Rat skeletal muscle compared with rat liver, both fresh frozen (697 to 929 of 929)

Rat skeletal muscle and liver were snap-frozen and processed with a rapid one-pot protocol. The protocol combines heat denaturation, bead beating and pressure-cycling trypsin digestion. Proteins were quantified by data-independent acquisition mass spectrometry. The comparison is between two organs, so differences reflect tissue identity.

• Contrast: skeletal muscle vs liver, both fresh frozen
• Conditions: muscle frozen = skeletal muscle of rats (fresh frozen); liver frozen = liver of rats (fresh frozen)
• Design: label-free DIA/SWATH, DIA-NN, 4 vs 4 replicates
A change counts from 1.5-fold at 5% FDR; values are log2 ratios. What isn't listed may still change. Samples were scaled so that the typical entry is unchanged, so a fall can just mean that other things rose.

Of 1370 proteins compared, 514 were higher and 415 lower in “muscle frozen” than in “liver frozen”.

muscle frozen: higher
Dpysl2 (Dihydropyrimidinase-related protein 2): +1.3, q=1e-05; Aarsd1 (Alanyl-tRNA editing protein Aarsd1): +1.3, q=0.0008; Ppp2cb/Ppp2ca (Serine/threonine-protein phosphatase 2A catalytic subunit beta isoform): +1.2, q=7e-05; Mapk15 (Mitogen-activated protein kinase 15): +1.2, q=0.0006; Sod2 (Superoxide dismutase [Mn], mitochondrial): +1.2, q=4e-06; Atp5mk (ATP synthase F(0) complex subunit k, mitochondrial): +1.2, q=8e-06; Gfm1 (Elongation factor G, mitochondrial): +1.2, q=0.001; Ppm1b (Protein phosphatase 1B): +1.2, q=0.0005; Tpr (Nucleoprotein TPR): +1.2, q=0.01; Tomm20 (Mitochondrial import receptor subunit TOM20 homolog): +1.2, q=0.002; Tmx2 (Thioredoxin-related transmembrane protein 2): +1.2, q=0.05; Ndrg2 (Protein NDRG2): +1.2, q=2e-06.
Atp5mg (ATP synthase F(0) complex subunit g, mitochondrial): +1.2, q=2e-05; Crkl (Crk-like protein): +1.2, q=0.0001; Ptpn11 (Tyrosine-protein phosphatase non-receptor type 11): +1.2, q=0.0008; Thop1 (Thimet oligopeptidase): +1.2, q=0.0003; Aqp1 (Aquaporin-1): +1.2, q=0.005; Atp5me (ATP synthase F(0) complex subunit e, mitochondrial): +1.2, q=2e-05; Aldh5a1 (Succinate-semialdehyde dehydrogenase, mitochondrial): +1.2, q=2e-05; Tiprl (TIP41-like protein): +1.2, q=0.002; Rabggta (Geranylgeranyl transferase type-2 subunit alpha): +1.2, q=0.0008; Timm10 (Mitochondrial import inner membrane translocase subunit Tim10): +1.1, q=0.002; Gpx3 (Glutathione peroxidase 3): +1.1, q=0.004; Atp5f1e (ATP synthase F(1) complex subunit epsilon, mitochondrial): +1.1, q=0.0008.
Spryd4 (SPRY domain-containing protein 4): +1.1, q=0.0004; Map2k2/Map2k1 (Dual specificity mitogen-activated protein kinase kinase 2): +1.1, q=0.0006; Prkaa2 (5'-AMP-activated protein kinase catalytic subunit alpha-2): +1.1, q=0.0002; Fh (Fumarate hydratase, mitochondrial): +1.1, q=1e-05; Cuta (Protein CutA): +1.1, q=0.002; Stx12 (Syntaxin-12): +1.1, q=0.0003; Lmnb1 (Lamin-B1): +1.1, q=2e-05; Dynlrb1 (Dynein light chain roadblock-type 1): +1.1, q=0.0004; Dynll2 (Dynein light chain 2, cytoplasmic): +1.1, q=0.03; Gpt (Alanine aminotransferase 1): +1.1, q=0.0008; Mpc1 (Mitochondrial pyruvate carrier 1): +1.1, q=0.0002; Minpp1 (Multiple inositol polyphosphate phosphatase 1): +1.1, q=0.05.
Rabggtb (Geranylgeranyl transferase type-2 subunit beta): +1.1, q=0.004; Cops3 (COP9 signalosome complex subunit 3): +1.1, q=0.0006; Vcl (Vinculin): +1.1, q=3e-05; Prune1 (Exopolyphosphatase PRUNE1): +1.1, q=0.01; Gps1 (COP9 signalosome complex subunit 1): +1.0, q=0.04; Suclg1 (Succinate--CoA ligase [ADP/GDP-forming] subunit alpha, mitochondrial): +1.0, q=0.0001; Akr1c15 (Aldo-keto reductase family 1 member C15): +1.0, q=0.0004; Acadvl (Very long-chain specific acyl-CoA dehydrogenase, mitochondrial): +1.0, q=5e-05; Cdk16 (Cyclin-dependent kinase 16): +1.0, q=0.002; Hp1bp3 (Heterochromatin protein 1-binding protein 3): +1.0, q=0.004; Ube2v2 (Ubiquitin-conjugating enzyme E2 variant 2): +1.0, q=1e-05; Usp7 (Ubiquitin carboxyl-terminal hydrolase 7): +1.0, q=0.002.
Memo1 (Protein MEMO1): +1.0, q=0.01; Csrp1 (Cysteine and glycine-rich protein 1): +1.0, q=0.004; Dnaja2 (DnaJ homolog subfamily A member 2): +1.0, q=6e-05; Ptpmt1 (Phosphatidylglycerophosphatase and protein-tyrosine phosphatase 1): +1.0, q=0.01; Cops2 (COP9 signalosome complex subunit 2): +0.9, q=0.0007; Dlst (Dihydrolipoyllysine-residue succinyltransferase component of 2-oxoglutarate dehydrogenase complex, mitochondrial): +0.9, q=5e-05; Acat1 (Acetyl-CoA acetyltransferase, mitochondrial): +0.9, q=2e-05; Opa1 (Dynamin-like GTPase OPA1, mitochondrial): +0.9, q=0.0006; Ank3 (Ankyrin-3): +0.9, q=0.0005; Tsfm (Elongation factor Ts, mitochondrial): +0.9, q=0.007; Pcyox1 (Prenylcysteine oxidase 1): +0.9, q=0.0004; Nherf2 (Na(+)/H(+) exchange regulatory cofactor NHE-RF2): +0.9, q=0.01.
Ilf3 (Interleukin enhancer-binding factor 3): +0.9, q=0.02; Mapk1 (Mitogen-activated protein kinase 1): +0.9, q=0.0003; Tmem176a (Transmembrane protein 176A): +0.9, q=0.002; Gmps (GMP synthase [glutamine-hydrolyzing]): +0.9, q=0.04; Dcps (m7GpppX diphosphatase): +0.9, q=0.04; Ehd1 (EH domain-containing protein 1): +0.9, q=0.0005; Tagln2 (Transgelin-2): +0.9, q=0.0002; Csde1 (Cold shock domain-containing protein E1): +0.8, q=0.01; Kif5b (Kinesin-1 heavy chain): +0.8, q=0.0008; Got2 (Aspartate aminotransferase, mitochondrial): +0.8, q=0.0007; Stbd1 (Starch-binding domain-containing protein 1): +0.8, q=0.001; Tmem126a (Transmembrane protein 126A): +0.8, q=0.001.
Cnbp (CCHC-type zinc finger nucleic acid binding protein): +0.8, q=0.0003; Tfam (Transcription factor A, mitochondrial): +0.8, q=0.001; Snap23 (Synaptosomal-associated protein 23): +0.8, q=0.04; Psmb6 (Proteasome subunit beta type-6): +0.8, q=0.004; Ube2n (Ubiquitin-conjugating enzyme E2 N): +0.8, q=5e-05; Txn2 (Thioredoxin, mitochondrial): +0.8, q=0.01; Plxna3 (Plexin-A3): +0.8, q=0.01; Timm9 (Mitochondrial import inner membrane translocase subunit Tim9): +0.8, q=0.03; Dynll1/Dynll2 (Dynein light chain 1, cytoplasmic): +0.8, q=0.02; Cops4 (COP9 signalosome complex subunit 4): +0.8, q=0.0003; Hint1 (Adenosine 5'-monophosphoramidase HINT1): +0.8, q=4e-05; Dync1h1 (Cytoplasmic dynein 1 heavy chain 1): +0.8, q=0.0002.
Speg (Striated muscle-specific serine/threonine-protein kinase): +0.8, q=0.006; C1qbp (Complement component 1 Q subcomponent-binding protein, mitochondrial): +0.8, q=0.0001; Clu (Clusterin): +0.8, q=0.007; Q642A4 (UPF0598 protein C8orf82 homolog): +0.8, q=0.001; Rnf114 (E3 ubiquitin-protein ligase RNF114): +0.8, q=0.03; Dctn2 (Dynactin subunit 2): +0.8, q=0.0006; Xpo1 (Exportin-1): +0.8, q=0.03; Hadha (Trifunctional enzyme subunit alpha, mitochondrial): +0.8, q=0.0002; Mrps7 (Small ribosomal subunit protein uS7m): +0.8, q=0.04; Vps36 (Vacuolar protein-sorting-associated protein 36): +0.8, q=0.03; Rac1 (Ras-related C3 botulinum toxin substrate 1): +0.8, q=0.0002; Gars1 (Glycine--tRNA ligase): +0.8, q=0.002.
Cpox (Oxygen-dependent coproporphyrinogen-III oxidase, mitochondrial): +0.8, q=0.01; Strap (Serine-threonine kinase receptor-associated protein): +0.8, q=0.0008; Timm8b (Mitochondrial import inner membrane translocase subunit Tim8 B): +0.7, q=0.03; Blmh (Bleomycin hydrolase): +0.7, q=0.002; Nme2/Nme1 (Nucleoside diphosphate kinase B): +0.7, q=0.0005; Lrpprc (Leucine-rich PPR motif-containing protein, mitochondrial): +0.7, q=0.0003; Glrx3 (Glutaredoxin-3): +0.7, q=0.0002; Diaph1 (Protein diaphanous homolog 1): +0.7, q=0.0003; Itgb1 (Integrin beta-1): +0.7, q=0.01; Atic (Bifunctional purine biosynthesis protein ATIC): +0.7, q=0.0007; Tmem11 (Transmembrane protein 11, mitochondrial): +0.7, q=0.05; H1-5 (Histone H1.5): +0.7, q=0.004.
Fubp1 (Far upstream element-binding protein 1): +0.7, q=0.04; Ywhae (14-3-3 protein epsilon): +0.7, q=0.0007; Cops8 (COP9 signalosome complex subunit 8): +0.7, q=0.02; Tpt1 (Translationally-controlled tumor protein): +0.7, q=0.0005; Hadhb (Trifunctional enzyme subunit beta, mitochondrial): +0.7, q=0.002; Prep (Prolyl endopeptidase): +0.7, q=0.02; Usp15 (Ubiquitin carboxyl-terminal hydrolase 15): +0.7, q=0.03; Ech1 (Delta(3,5)-Delta(2,4)-dienoyl-CoA isomerase, mitochondrial): +0.7, q=0.0001; Snx27 (Sorting nexin-27): +0.7, q=0.01; Gnas (Guanine nucleotide-binding protein G(s) subunit alpha isoforms short): +0.7, q=0.004; Prdx5 (Peroxiredoxin-5, mitochondrial): +0.6, q=0.0004; Ociad1 (OCIA domain-containing protein 1): +0.6, q=0.008.
Hspa8 (Heat shock cognate 71 kDa protein): +0.6, q=0.0001; Pdap1 (28 kDa heat- and acid-stable phosphoprotein): +0.6, q=0.007; Nsfl1c (NSFL1 cofactor p47): +0.6, q=0.0008; Nedd8 (Ubiquitin-like protein NEDD8): +0.6, q=0.004; Lss (Lanosterol synthase): +0.6, q=0.03; Actr1a (Alpha-centractin): +0.6, q=0.03; Mpc2 (Mitochondrial pyruvate carrier 2): +0.6, q=0.007; Naxe (NAD(P)H-hydrate epimerase): +0.6, q=0.0004; Eno1 (Alpha-enolase): +0.6, q=0.001.

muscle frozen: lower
Sccpdh (Saccharopine dehydrogenase-like oxidoreductase): -1.1, q=0.005; Ap2m1 (AP-2 complex subunit mu): -1.1, q=4e-05; Phb2 (Prohibitin-2): -1.1, q=5e-05; F2 (Prothrombin): -1.1, q=0.003; Itih3 (Inter-alpha-trypsin inhibitor heavy chain H3): -1.1, q=0.004; Scfd1 (Sec1 family domain-containing protein 1): -1.1, q=0.008; Caprin1 (Caprin-1): -1.0, q=0.03; Hnrnph2 (Heterogeneous nuclear ribonucleoprotein H2): -1.0, q=0.005; Map1 (T-kininogen 1): -1.0, q=8e-05; Actr2 (Actin-related protein 2): -1.0, q=0.002; Hsd17b10 (3-hydroxyacyl-CoA dehydrogenase type-2): -1.0, q=9e-05; Lypla2 (Acyl-protein thioesterase 2): -1.0, q=9e-05; Psma2 (Proteasome subunit alpha type-2): -1.0, q=1e-05; Pfn1 (Profilin-1): -1.0, q=1e-05; Rbmx (RNA-binding motif protein, X chromosome): -1.0, q=0.002; Nt5e (5'-nucleotidase): -1.0, q=0.003; Steap4 (Metalloreductase STEAP4): -1.0, q=0.002; Mat2b (Methionine adenosyltransferase 2 subunit beta): -1.0, q=0.02; Orm1 (Alpha-1-acid glycoprotein): -1.0, q=0.006; Npm1 (Nucleophosmin): -1.0, q=0.02; Fahd2a (Oxaloacetate tautomerase Fahd2a, mitochondrial): -1.0, q=2e-05; Trap1 (Heat shock protein 75 kDa, mitochondrial): -1.0, q=0.004; Tf (Serotransferrin): -1.0, q=3e-05; Crp (C-reactive protein): -1.0, q=0.0009; Rlc-a/Myl12b (Myosin regulatory light chain RLC-A): -1.0, q=0.0002; Dnm2 (Dynamin-2): -1.0, q=0.009.
Prrc1 (Protein PRRC1): -0.9, q=0.002; Grpel1 (GrpE protein homolog 1, mitochondrial): -0.9, q=5e-05; Rps12 (Small ribosomal subunit protein eS12): -0.9, q=5e-05; Plg (Plasminogen): -0.9, q=0.0006; Fdxr (NADPH:adrenodoxin oxidoreductase, mitochondrial): -0.9, q=0.05; Snx3 (Sorting nexin-3): -0.9, q=0.007; Napa (Alpha-soluble NSF attachment protein): -0.9, q=0.01; Tbca (Tubulin-specific chaperone A): -0.9, q=0.0003; Rps28 (Small ribosomal subunit protein eS28): -0.9, q=0.0001; Ap2a2 (AP-2 complex subunit alpha-2): -0.9, q=0.02; Fam136a (Protein FAM136A): -0.9, q=0.01; Cp (Ceruloplasmin): -0.9, q=0.0004; Gda (Guanine deaminase): -0.9, q=0.0006; Eif3e (Eukaryotic translation initiation factor 3 subunit E): -0.9, q=0.01; Hnrnpk (Heterogeneous nuclear ribonucleoprotein K): -0.9, q=5e-05; Atad3a (ATPase family AAA domain-containing protein 3A): -0.9, q=0.004; Mtpn (Myotrophin): -0.9, q=0.01; Mlycd (Malonyl-CoA decarboxylase, mitochondrial): -0.9, q=0.008; Cbr4 (3-oxoacyl-[acyl-carrier-protein] reductase): -0.9, q=0.007; Psma3 (Proteasome subunit alpha type-3): -0.9, q=0.005; Cast (Calpastatin): -0.9, q=0.0006; Psma1 (Proteasome subunit alpha type-1): -0.9, q=0.0003; Elavl1 (ELAV-like protein 1): -0.8, q=0.0006; Mif (Macrophage migration inhibitory factor): -0.8, q=0.001; Ephx2 (Bifunctional epoxide hydrolase 2): -0.8, q=0.005; Asrgl1 (Isoaspartyl peptidase/L-asparaginase): -0.8, q=0.004.
Arf1 (ADP-ribosylation factor 1): -0.8, q=0.004; Eif3h (Eukaryotic translation initiation factor 3 subunit H): -0.8, q=0.02; Ybx1 (Y-box-binding protein 1): -0.8, q=7e-05; Hsph1 (Heat shock protein 105 kDa): -0.8, q=0.001; Gsr (Glutathione reductase): -0.8, q=0.004; Ubqln1 (Ubiquilin-1): -0.8, q=0.02; Arpc2 (Actin-related protein 2/3 complex subunit 2): -0.8, q=0.001; Hspd1 (60 kDa heat shock protein, mitochondrial): -0.8, q=0.0001; Rps15 (Small ribosomal subunit protein uS19): -0.8, q=0.007; Phb1 (Prohibitin 1): -0.8, q=2e-05; Srsf2 (Serine/arginine-rich splicing factor 2): -0.8, q=0.003; Ahsg (Alpha-2-HS-glycoprotein): -0.8, q=0.001; Psma5 (Proteasome subunit alpha type-5): -0.8, q=8e-05; Eci2 (Enoyl-CoA delta isomerase 2): -0.8, q=0.0003; Pa2g4 (Proliferation-associated protein 2G4): -0.8, q=0.0004; Tmed2 (Transmembrane emp24 domain-containing protein 2): -0.8, q=0.01; Hnrnpl (Heterogeneous nuclear ribonucleoprotein L): -0.8, q=0.01; Tomm70 (Mitochondrial import receptor subunit TOM70): -0.8, q=0.0004; Cct3 (T-complex protein 1 subunit gamma): -0.8, q=0.0001; Bckdha (2-oxoisovalerate dehydrogenase subunit alpha, mitochondrial): -0.8, q=9e-05; Ces1c (Carboxylesterase 1C): -0.7, q=0.001; Rpl36a (Large ribosomal subunit protein eL42): -0.7, q=0.0005; Hnrnpu (Heterogeneous nuclear ribonucleoprotein U): -0.7, q=0.0001; Eif5 (Eukaryotic translation initiation factor 5): -0.7, q=0.001; Cct4 (T-complex protein 1 subunit delta): -0.7, q=0.0006; Acaa2 (3-ketoacyl-CoA thiolase, mitochondrial): -0.7, q=0.0003.
Psmb1 (Proteasome subunit beta type-1): -0.7, q=0.0001; Rab7a (Ras-related protein Rab-7a): -0.7, q=0.0001; Tcp1 (T-complex protein 1 subunit alpha): -0.7, q=0.001; Pls3 (Plastin-3): -0.7, q=0.008; Ywhaz (14-3-3 protein zeta/delta): -0.7, q=0.0003; Gphn (Gephyrin): -0.7, q=0.01; Rplp1 (Large ribosomal subunit protein P1): -0.7, q=0.003; Igh-1a (Ig gamma-2B chain C region): -0.7, q=0.004; Rbbp7 (Histone-binding protein RBBP7): -0.7, q=0.003; Blvra (Biliverdin reductase A): -0.7, q=0.009; Rap1a/Rap1b (Ras-related protein Rap-1A): -0.7, q=0.0003; Psma4 (Proteasome subunit alpha type-4): -0.7, q=0.002; Myl6 (Myosin light polypeptide 6): -0.6, q=0.001; P01835 (Ig kappa chain C region, B allele): -0.6, q=0.001; Bckdhb (2-oxoisovalerate dehydrogenase subunit beta, mitochondrial): -0.6, q=0.009; Anp32b (Acidic leucine-rich nuclear phosphoprotein 32 family member B): -0.6, q=0.001; Psma7 (Proteasome subunit alpha type-7): -0.6, q=0.004; Serpina6 (Corticosteroid-binding globulin): -0.6, q=0.002; Timm8a (Mitochondrial import inner membrane translocase subunit Tim8 A): -0.6, q=0.008; Hspe1 (10 kDa heat shock protein, mitochondrial): -0.6, q=0.0006; Sars1 (Serine--tRNA ligase, cytoplasmic): -0.6, q=0.03; Eif3c (Eukaryotic translation initiation factor 3 subunit C): -0.6, q=0.01; Rtcb (RNA-splicing ligase RtcB homolog): -0.6, q=0.0008; Kyat1 (Kynurenine--oxoglutarate transaminase 1): -0.6, q=0.005; Psma6 (Proteasome subunit alpha type-6): -0.6, q=0.002; Rab35 (Ras-related protein Rab-35): -0.6, q=0.02.